ROHU_006100, Ceruloplasmin, Labeo rohita

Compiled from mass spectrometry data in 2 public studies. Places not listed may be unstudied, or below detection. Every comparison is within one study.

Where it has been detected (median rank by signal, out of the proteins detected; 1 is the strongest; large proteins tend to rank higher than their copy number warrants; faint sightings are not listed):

• intestine — no. 280 of 2000 (1 study)
• kidney (Labeo rohita with Edwardsiella tarda) — no. 200 of 660 (1 study)
• kidney — no. 580 of 820 (1 study)